utp11 Probable U3 small nucleolar RNA-associated protein 11 in Schizosaccharomyces pombe

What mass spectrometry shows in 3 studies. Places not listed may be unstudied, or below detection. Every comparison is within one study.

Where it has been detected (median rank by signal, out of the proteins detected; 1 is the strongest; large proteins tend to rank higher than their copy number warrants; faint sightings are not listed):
cultured cells	rank 1900 of 3600 (1 study)

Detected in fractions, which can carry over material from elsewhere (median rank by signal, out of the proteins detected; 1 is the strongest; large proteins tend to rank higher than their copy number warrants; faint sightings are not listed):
cultured cells, culture medium	rank 770 of 2800 (1 study)

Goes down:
phosphate-free medium for 4 h vs before starvation [Schizosaccharomyces pombe whole-cell lysates]: 1.4×
phosphate-free medium for 8 h vs before starvation [Schizosaccharomyces pombe whole-cell lysates]: 1.7×
phosphate-free medium for 12 h vs before starvation [Schizosaccharomyces pombe whole-cell lysates]: 1.7×
phosphate-free medium for 24 h vs before starvation [Schizosaccharomyces pombe whole-cell lysates]: 1.8×
phosphate starvation for 12 h vs phosphate-replete medium [culture medium of Schizosaccharomyces pombe cells grown in defined synthetic medium for 12 h]: 2.5× (n=3)